== appA, Phytase AppA in Escherichia coli ==

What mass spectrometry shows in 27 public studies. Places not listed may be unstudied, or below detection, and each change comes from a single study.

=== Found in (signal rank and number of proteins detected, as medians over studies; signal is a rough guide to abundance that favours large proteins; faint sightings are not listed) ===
- cultured cells [#680 of 2000 (22 studies, middle half 560 to 1000)]
- cultured cells (Escherichia coli with Escherichia phage hildybeyeler) [#890 of 2400 (1 study)]
- cultured cells (Escherichia coli with Eggerthella lenta) [#690 of 1300 (1 study)]
- biofilm [#1400 of 2400 (1 study)]

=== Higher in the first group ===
- early stationary phase vs exponential phase [Escherichia coli K-12 DH5α cells grown in M9LB medium]: 5.1× (n=3)
- early stationary phase vs exponential phase [OOPS interphase (protein-RNA adducts) from UV-cross-linked Escherichia coli K-12 DH5α cells grown in M9LB medium]: 2.5× (n=3)
- tusA deletion vs wild type [Escherichia coli BW25113 cells grown anaerobically in LB with nitrate]: quantified only in ΔtusA (n=3)

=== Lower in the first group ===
- editing-deficient IleRS vs wild-type IleRS, both with clpB deletion and no added amino acid [Escherichia coli K-12 cells]: 1.6× (n=4)
- editing-deficient IleRS vs wild-type IleRS, both with clpB deletion and valine added [Escherichia coli K-12 cells]: 3.1× (n=4)
- editing-deficient IleRS vs wild-type IleRS, both with clpB deletion and norvaline added [Escherichia coli K-12 cells]: 2× (n=4)
- valine added vs no addition, editing-deficient IleRS with clpB deletion [Escherichia coli K-12 cells]: 1.6× (n=4); this study has 3 more such comparisons
- fur deletion vs wild type, anaerobic growth [Escherichia coli K-12 MG1655 cells grown in MOPS glucose minimal medium]: 2.2× (n=3)
- aerobic vs anaerobic growth, wild type [Escherichia coli K-12 MG1655 cells grown in MOPS glucose minimal medium]: 6.4× (n=3)
- 90 min outgrowth vs stationary phase (0 min) [Escherichia coli K-12 cells growing in LB]: 4.1× (n=2)
- hfq deletion vs wild type [Escherichia coli K-12 MG1655 cells grown in Gutnick minimal medium and nitrogen-starved for 24 h]: 2.1× (n=3)
- cystobactamid-resistant mutant vs wild type [Escherichia coli clinical isolate 2 cultured to early stationary phase]: 1.7× (n=4)
- 0.95 mM glyphosate from start (chronic) vs vehicle control [Escherichia coli K-12 MG1655 cultures in minimal medium]: 1.9× (n=3)
- glucose plus casamino acids vs glucose only, strain LY177 [Escherichia coli cells grown in M9 minimal medium]: 1.9× (n=3)
- tolC ybjP double deletion vs wild type, stationary phase [Escherichia coli BW25113 cells grown in Mueller Hinton broth, stationary phase]: 1.6× (n=3)